Proteins near Roquin-1 in mouse embryonic fibroblasts, by BioID proximity labelling

Roquin-1 (gene Rc3h1) is an RNA-binding protein that recognises stem-loop elements in the 3' untranslated regions of target mRNAs, such as the one encoding the costimulatory receptor ICOS, and promotes their repression and decay. For this proximity labelling experiment, mouse embryonic fibroblasts were induced with doxycycline to express Roquin-1 fused to the promiscuous biotin ligase BirA*, or BirA* alone, and were supplied with biotin. Proteins biotinylated near the fusion were captured on streptavidin beads and compared between the two.

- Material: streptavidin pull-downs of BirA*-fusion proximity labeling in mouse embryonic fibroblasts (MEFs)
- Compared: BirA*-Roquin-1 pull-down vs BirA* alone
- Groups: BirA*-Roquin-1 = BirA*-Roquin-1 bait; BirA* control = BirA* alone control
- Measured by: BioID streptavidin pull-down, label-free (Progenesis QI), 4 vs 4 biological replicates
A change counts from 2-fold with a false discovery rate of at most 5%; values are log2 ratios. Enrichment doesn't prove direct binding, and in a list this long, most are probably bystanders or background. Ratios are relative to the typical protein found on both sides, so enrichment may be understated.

Of 986 proteins compared, 301 were enriched.

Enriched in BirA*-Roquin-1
Aqr [Q8CFQ3]: +9.8, 4/4 agree; Rc3h1 [Q4VGL6]: +9.0, 4/4 agree; Gigyf1 [Q99MR1]: +7.6, 4/4 agree; Lsm14a [Q8K2F8]: +7.0, 4/4 agree; Gli2/Gli3 [Q0VGT2]: +6.6, 4/4 agree; Ythdf2 [Q91YT7]: +6.5, 4/4 agree; Cpeb4/Cpeb3 [Q7TN98]: +6.5, 4/4 agree; Rc3h2 [P0C090]: +6.3, 4/4 agree; Rbms2/Rbms3 [Q8VC70]: +6.3, 4/4 agree; Fam114a1 [Q9D281]: +6.3, 4/4 agree; Tnrc6c [Q3UHC0]: +6.2, 4/4 agree; Tnrc6a [Q3UHK8]: +6.1, 4/4 agree; Igf2bp2 [Q5SF07]: +6.0, 4/4 agree; Tut7 [Q5BLK4]: +6.0, 4/4 agree; Pspc1 [Q8R326]: +6.0, 4/4 agree; FAM120A [Q6A0A9]: +6.0, 4/4 agree; Xrn1 [P97789]: +6.0, 4/4 agree; Igf2bp1 [O88477]: +5.9, 4/4 agree; Epb41l1 [Q9Z2H5]: +5.9, 4/4 agree.
Lsm14b [Q8CGC4]: +5.8, 4/4 agree; Prrc2b [Q7TPM1]: +5.8, 4/4 agree; Ythdf3 [Q8BYK6]: +5.7, 4/4 agree; Celf2 [Q9Z0H4]: +5.7, 4/4 agree; Tnrc6b [Q8BKI2]: +5.7, 4/4 agree; Mbnl2/Mbnl3 [Q8C181]: +5.6, 4/4 agree; Zc3hav1 [Q3UPF5]: +5.6, 4/4 agree; Marf1 [Q8BJ34]: +5.5, 4/4 agree; Patl1 [Q3TC46]: +5.5, 4/4 agree; Ythdf1 [P59326]: +5.5, 4/4 agree; Cnot3 [Q8K0V4]: +5.4, 4/4 agree; Rsbn1 [Q80T69]: +5.4, 4/4 agree; Stau2 [Q8CJ67]: +5.4, 4/4 agree; Prrc2a [Q7TSC1]: +5.3, 4/4 agree; Upf1/Dna2 [Q9EPU0]: +5.3, 4/4 agree; Ybx3/Ybx2 [Q9JKB3]: +5.3, 4/4 agree; Eif4enif1 [Q9EST3]: +5.3, 4/4 agree; Cnot1 [Q6ZQ08]: +5.2, 4/4 agree; Tdrd3 [Q91W18]: +5.2, 4/4 agree.
Smg7 [Q5RJH6]: +5.2, 4/4 agree; Cnot11 [Q9CWN7]: +5.2, 4/4 agree; Bicc1 [Q99MQ1]: +5.1, 4/4 agree; R3hdm2 [Q80TM6]: +5.0, 4/4 agree; Celf1 [P28659]: +5.0, 4/4 agree; Fmr1/Anapc2 [P35922]: +4.9, 4/4 agree; Cnot2 [Q8C5L3]: +4.9, 4/4 agree; Fubp1/Slc46a1 [Q91WJ8]: +4.9, 4/4 agree; Atxn2 [O70305]: +4.8, 4/4 agree; Ubap2 [Q91VX2]: +4.8, 4/4 agree; Otud4 [B2RRE7]: +4.7, 4/4 agree; Pabpc1 [P29341]: +4.7, 4/4 agree; Arhgap32 [Q811P8]: +4.6, 4/4 agree; Ddx6 [P54823]: +4.6, 4/4 agree; Fxr2 [Q9WVR4]: +4.6, 4/4 agree; Ubap2l [Q80X50]: +4.5, 4/4 agree; Pum2 [Q80U58]: +4.4, 4/4 agree; Riok1 [Q922Q2]: +4.4, 4/4 agree; Atxn2l [Q7TQH0]: +4.4, 4/4 agree.
Larp4b [Q6A0A2]: +4.3, 4/4 agree; Rpl15 [Q9CZM2]: +4.3, 4/4 agree; Rps19bp1 [Q8C6B9]: +4.2, 4/4 agree; H1-2 [P15864]: +4.2, 4/4 agree; Fxr1 [Q61584]: +4.2, 4/4 agree; Plec [Q9QXS1]: +4.2, 4/4 agree; Pds5b [Q4VA53]: +4.1, 4/4 agree; Lsm12 [Q9D0R8]: +4.1, 4/4 agree; Larp4 [Q8BWW4]: +4.1, 4/4 agree; Pum1 [Q80U78]: +4.0, 4/4 agree; Nbn [Q9R207]: +4.0, 4/4 agree; Tnpo1 [Q8BFY9]: +4.0, 4/4 agree; Stau1 [Q9Z108]: +4.0, 4/4 agree; Prrc2c [Q3TLH4]: +3.9, 4/4 agree; Spats2l [Q91WJ7]: +3.9, 4/4 agree; Nufip2 [Q5F2E7]: +3.8, 4/4 agree; Csde1 [Q91W50]: +3.8, 4/4 agree; Igf2bp3 [Q9CPN8]: +3.8, 4/4 agree; Cenpe [Q6RT24]: +3.8, 4/4 agree.
G3bp1 [P97855]: +3.7, 4/4 agree; Rpl34 [Q9D1R9]: +3.7, 4/4 agree; Ankrd17/Muc20 [Q99NH0]: +3.6, 4/4 agree; Ddx18 [Q8K363]: +3.6, 4/4 agree; H1-5 [P43276]: +3.5, 4/4 agree; H1-4/H1-6 [P43274]: +3.5, 4/4 agree; Ddx27 [Q921N6]: +3.5, 4/4 agree; H1-1 [P43275]: +3.5, 4/4 agree; Vdac3/Vdac2 [Q60931]: +3.5, 4/4 agree; Nop56 [Q9D6Z1]: +3.5, 4/4 agree; Rpl29 [P47915]: +3.5, 4/4 agree; Rpl36 [P47964]: +3.4, 4/4 agree; Rpl13 [P47963]: +3.4, 4/4 agree; Syncrip [Q7TMK9]: +3.4, 4/4 agree; Pxn [Q8VI36]: +3.4, 4/4 agree; H1-0 [P10922]: +3.4, 4/4 agree; Rack1 [P68040]: +3.3, 4/4 agree; Prdx4 [O08807]: +3.3, 4/4 agree; Ddx3x/D1Pas1/Ddx4/… [Q62167]: +3.3, 4/4 agree.
Rpl23a [P62751]: +3.3, 4/4 agree; Pc/Stx8/Abcd1 [Q05920]: +3.3, 4/4 agree; Caprin1 [Q60865]: +3.2, 4/4 agree; Rpl6 [P47911]: +3.2, 4/4 agree; Rpl7 [P14148]: +3.2, 4/4 agree; Rps8 [P62242]: +3.2, 4/4 agree; Snw1 [Q9CSN1]: +3.2, 4/4 agree; Steep1 [Q8VDP2]: +3.2, 4/4 agree; Dhx9 [O70133]: +3.1, 4/4 agree; Q9D937 (Uncharacterized protein C11orf98 homolog): +3.1, 4/4 agree; Rpl36a [P83882]: +3.1, 4/4 agree; Macroh2a2 [Q8CCK0]: +3.1, 4/4 agree; Kdm3b/Kdm3a [Q6ZPY7]: +3.1, 4/4 agree; Acaca [Q5SWU9]: +3.1, 4/4 agree; Rpl8 [P62918]: +3.0, 4/4 agree; Usp36 [B1AQJ2]: +3.0, 4/4 agree; Gigyf2 [Q6Y7W8]: +3.0, 4/4 agree; Ptbp1/Ptbp3/Ptbp2 [P17225]: +3.0, 4/4 agree; Usp42 [B2RQC2]: +3.0, 4/4 agree.
Brap [Q99MP8]: +3.0, 4/4 agree; Rpl19/Tert [P84099]: +3.0, 4/4 agree; Fam193a [Q8CGI1]: +3.0, 4/4 agree; Fscn1 [Q61553]: +3.0, 4/4 agree; Stat4 [P42228]: +3.0, 4/4 agree; Trip6 [Q9Z1Y4]: +2.9, 4/4 agree; Tardbp [Q921F2]: +2.9, 4/4 agree; Mrpl35 [Q9CQL6]: +2.9, 4/4 agree; Rpl35 [Q6ZWV7]: +2.9, 4/4 agree; Rpl3 [P27659]: +2.9, 4/4 agree; Rps26 [P62855]: +2.9, 4/4 agree; Rpl7a [P12970]: +2.8, 4/4 agree; Mccc1 [Q99MR8]: +2.8, 4/4 agree; Picalm [Q7M6Y3]: +2.8, 4/4 agree; Gnl3 [Q8CI11]: +2.8, 4/4 agree; Rpl17 [Q9CPR4]: +2.8, 4/4 agree; Rpl18 [P35980]: +2.8, 4/4 agree; Rpl37a [P61514]: +2.8, 4/4 agree; Rpl22 [P67984]: +2.8, 4/4 agree.
Rpl24 [Q8BP67]: +2.8, 4/4 agree; Rpl37 [Q9D823]: +2.8, 4/4 agree; Rpl26/Ralgapa2 [P61255]: +2.8, 4/4 agree; Rpl32 [P62911]: +2.8, 4/4 agree; Rps14 [P62264]: +2.8, 4/4 agree; Nup98 [Q6PFD9]: +2.7, 4/4 agree; Strap [Q9Z1Z2]: +2.7, 4/4 agree; Macroh2a1 [Q9QZQ8]: +2.7, 4/4 agree; Son [Q9QX47]: +2.7, 4/4 agree; Rpl10/Rpl10l [Q6ZWV3]: +2.7, 4/4 agree; Rpl14 [Q9CR57]: +2.6, 4/4 agree; Ftsj3/Doc2b [Q9DBE9]: +2.6, 4/4 agree; Lmna [P48678]: +2.6, 4/4 agree; Rsl1d1 [Q8BVY0]: +2.6, 4/4 agree; Msh6 [P54276]: +2.6, 4/4 agree; Hsp90b1 [P08113]: +2.6, 4/4 agree; Chmp2b [Q8BJF9]: +2.6, 4/4 agree; Nop16 [Q9CPT5]: +2.6, 4/4 agree; Ppib [P24369]: +2.6, 4/4 agree.
Anks1a [P59672]: +2.6, 4/4 agree; Rpl18a [P62717]: +2.6, 4/4 agree; Rpl27a [P14115]: +2.6, 4/4 agree; Dsp/Fbf1 [E9Q557]: +2.6, 4/4 agree; Sptan1 [P16546]: +2.6, 4/4 agree; Lyar/Slc12a2 [Q08288]: +2.6, 4/4 agree; Dvl3 [Q61062]: +2.6, 4/4 agree; Rpl4 [Q9D8E6]: +2.6, 4/4 agree; Rps9 [Q6ZWN5]: +2.5, 4/4 agree; Rpl28 [P41105]: +2.5, 4/4 agree; Noc3l [Q8VI84]: +2.5, 4/4 agree; Pdap1 [Q3UHX2]: +2.5, 4/4 agree; Slc25a4/Slc25a5/Slc25a31 [P48962]: +2.5, 4/4 agree; Znf687 [Q9D2D7]: +2.5, 4/4 agree; Rps16 [P14131]: +2.5, 4/4 agree; Rps23 [P62267]: +2.5, 4/4 agree; Pcca/Gcdh [Q91ZA3]: +2.5, 4/4 agree; Pikfyve [Q9Z1T6]: +2.4, 4/4 agree; Mmtag2 [Q99LX5]: +2.4, 4/4 agree.
Rps27a/Ubb [P62983]: +2.4, 4/4 agree; Larp1 [Q6ZQ58]: +2.4, 4/4 agree; Rps20 [P60867]: +2.4, 4/4 agree; Col1a1 [P11087]: +2.4, 4/4 agree; Nifk [Q91VE6]: +2.4, 4/4 agree; Rps4x [P62702]: +2.4, 4/4 agree; Blmh [Q8R016]: +2.4, 4/4 agree; Pkp1 [P97350]: +2.4, 4/4 agree; Rpl21 [O09167]: +2.4, 4/4 agree; Taok1/Taok2/Taok3 [Q5F2E8]: +2.4, 4/4 agree; Actb [P60710]: +2.4, 4/4 agree; Zfr [O88532]: +2.3, 4/4 agree; Serbp1 [Q9CY58]: +2.3, 4/4 agree; Eif3d [O70194]: +2.3, 4/4 agree; Stat3 [P42227]: +2.3, 4/4 agree; Actc1/Acta2/Actg2 [P68033]: +2.3, 4/4 agree; Eif4g1 [Q6NZJ6]: +2.3, 4/4 agree; Pcbp2/Pcbp3 [Q61990]: +2.3, 4/4 agree; Rpl23 [P62830]: +2.3, 4/4 agree.
Mybbp1a [Q7TPV4]: +2.3, 4/4 agree; Eef1a1/Eef1a2 [P10126]: +2.3, 4/4 agree; Pdia3 [P27773]: +2.3, 4/4 agree; Rps13 [P62301]: +2.3, 4/4 agree; Ebna1bp2 [Q9D903]: +2.2, 4/4 agree; Btf3 [Q64152]: +2.2, 4/4 agree; Rpl27 [P61358]: +2.2, 4/4 agree; Laptm5 [Q61168]: +2.2, 4/4 agree; Alyref/Alyref2 [O08583]: +2.2, 4/4 agree; Aak1 [Q3UHJ0]: +2.2, 4/4 agree; Arglu1 [Q3UL36]: +2.2, 4/4 agree; Rps2 [P25444]: +2.1, 4/4 agree; Rps24 [P62849]: +2.1, 4/4 agree; Top1 [Q04750]: +2.1, 4/4 agree; Abcf1 [Q6P542]: +2.1, 4/4 agree; Gpatch4 [Q3TFK5]: +2.1, 4/4 agree; Knop1 [Q9Z2Q2]: +2.1, 4/4 agree; Crkl [P47941]: +2.1, 4/4 agree; Niban2 [Q8R1F1]: +2.1, 4/4 agree.
Cdc37 [Q61081]: +2.1, 4/4 agree; Ep300/Crebbp [B2RWS6]: +2.1, 4/4 agree; Pfn1 [P62962]: +2.0, 4/4 agree; Cd2ap [Q9JLQ0]: +2.0, 4/4 agree; Rps11 [P62281]: +2.0, 4/4 agree; Hdlbp [Q8VDJ3]: +2.0, 4/4 agree; Fmn1 [Q05860]: +2.0, 4/4 agree; Ldha/Ldhc [P06151]: +2.0, 4/4 agree; Rps25 [P62852]: +2.0, 4/4 agree; Rpl13a [P19253]: +2.0, 4/4 agree; Rps18 [P62270]: +1.9, 4/4 agree; Rps7 [P62082]: +1.9, 4/4 agree; Eif4h [Q9WUK2]: +1.9, 4/4 agree; Jup [Q02257]: +1.9, 4/4 agree; Crk [Q64010]: +1.9, 4/4 agree; Hnrnpa3 [Q8BG05]: +1.9, 4/4 agree; Mrpl34 [Q99N91]: +1.9, 4/4 agree; Zcchc17 [Q9ESX4]: +1.9, 4/4 agree; Snd1 [Q78PY7]: +1.8, 4/4 agree.
Dhx29 [Q6PGC1]: +1.8, 4/4 agree; Rprd2 [Q6NXI6]: +1.8, 4/4 agree; Pcbp1 [P60335]: +1.8, 4/4 agree; Eif5a/Eif5a2 [P63242]: +1.8, 4/4 agree; Eef1g [Q9D8N0]: +1.8, 4/4 agree; Prdx1 [P35700]: +1.7, 4/4 agree; Shc1/Shc2 [P98083]: +1.7, 4/4 agree; Ktn1 [Q61595]: +1.7, 4/4 agree; Ap3d1 [O54774]: +1.7, 4/4 agree; Gapdh/Gapdhs [P16858]: +1.7, 4/4 agree; Rpl11 [Q9CXW4]: +1.7, 4/4 agree; Puf60 [Q3UEB3]: +1.7, 4/4 agree; Cep55 [Q8BT07]: +1.7, 4/4 agree; Edc4 [Q3UJB9]: +1.7, 4/4 agree; Dvl2 [Q60838]: +1.7, 4/4 agree; Fau [P62862]: +1.6, 4/4 agree; Sh3gl1/Sh3gl2 [Q62419]: +1.6, 4/4 agree; Dok1 [P97465]: +1.6, 4/4 agree; Hnrnpa2b1 [O88569]: +1.6, 4/4 agree.
Hspa5 [P20029]: +1.6, 4/4 agree; Nup214 [Q80U93]: +1.6, 4/4 agree; Hist2h2aa1/H2az1/H2ac21 [Q6GSS7]: +1.6, 4/4 agree; Nop58 [Q6DFW4]: +1.6, 4/4 agree; Fndc3b [Q6NWW9]: +1.6, 4/4 agree; Nop2 [Q922K7]: +1.5, 4/4 agree; Rpl5 [P47962]: +1.5, 4/4 agree; Serpinh1 [P19324]: +1.5, 4/4 agree; rp9 [P97762]: +1.5, 4/4 agree; Shroom4 [Q1W617]: +1.4, 4/4 agree; H2bc4/H2bc1/H2bc21 [Q6ZWY9]: +1.4, 4/4 agree; Kank2/Kank4 [Q8BX02]: +1.4, 4/4 agree; Naca [P70670]: +1.4, 4/4 agree; Pask [Q8CEE6]: +1.4, 4/4 agree; Tubb5/Tubb1/Tubb4b/… [P99024]: +1.4, 4/4 agree; Fus [P56959]: +1.4, 4/4 agree; Ttk [P35761]: +1.3, 4/4 agree; Psme3 [P61290]: +1.3, 4/4 agree; Rps3a [P97351]: +1.3, 4/4 agree.
Eif2a [Q8BJW6]: +1.3, 4/4 agree; Phldb1 [Q6PDH0]: +1.3, 4/4 agree; Sf1 [Q64213]: +1.3, 4/4 agree; Lpp [Q8BFW7]: +1.3, 4/4 agree; Pea15 [Q62048]: +1.3, 4/4 agree; Eef2 [P58252]: +1.3, 4/4 agree; Ptpn23 [Q6PB44]: +1.3, 4/4 agree; Mapre1/Mapre3 [Q61166]: +1.3, 4/4 agree; Abce1 [P61222]: +1.2, 4/4 agree; Eno1/Eno3 [P17182]: +1.2, 4/4 agree; Pym1 [Q8CHP5]: +1.2, 4/4 agree; Synrg [Q5SV85]: +1.2, 4/4 agree; Ppp4r3a [Q6P2K6]: +1.2, 4/4 agree; Eif4a1/Eif4a2 [P60843]: +1.2, 4/4 agree; Srp68 [Q8BMA6]: +1.2, 4/4 agree; Anxa2 [P07356]: +1.2, 4/4 agree; Strn4 [P58404]: +1.2, 4/4 agree; Tagln2/Tagln3 [Q9WVA4]: +1.2, 4/4 agree; S100a11 [P50543]: +1.2, 4/4 agree.
Ptpn12 [P35831]: +1.1, 4/4 agree; Hnrnpa1 [P49312]: +1.1, 4/4 agree; Slu7 [Q8BHJ9]: +1.1, 4/4 agree; Pccb [Q99MN9]: +1.1, 4/4 agree; Txnl1 [Q8CDN6]: +1.1, 4/4 agree; Cherp [Q8CGZ0]: +1.1, 4/4 agree; Niban1 [Q3UW53]: +1.1, 4/4 agree; Aven [Q9D9K3]: +1.1, 4/4 agree; Rrp12 [Q6P5B0]: +1.1, 4/4 agree; Ctnnd1 [P30999]: +1.1, 4/4 agree; Gcn1 [E9PVA8]: +1.0, 4/4 agree; Ran/Rasl2-9 [P62827]: +1.0, 4/4 agree; Nap1l4 [Q78ZA7]: +1.0, 4/4 agree; Eif3g [Q9Z1D1]: +1.0, 4/4 agree; Eif4g2 [Q62448]: +1.0, 4/4 agree; Ranbp2 [Q9ERU9]: +1.0, 4/4 agree.

Among the most enriched proteins are the paralog Roquin-2 and many factors of mRNA silencing and turnover: the GW182 proteins Tnrc6a, Tnrc6b and Tnrc6c, the m6A readers Ythdf1, Ythdf2 and Ythdf3, the exonuclease Xrn1, the decapping activators Patl1, Lsm14a and Lsm14b, and Gigyf1. Other RNA-binding proteins such as Cpeb4, Rbms2/3, Celf2 and Igf2bp1/2 also score highly. BioID reports proximity rather than direct binding, and the tagged bait was overexpressed in fibroblasts rather than in T cells, where Roquin normally acts.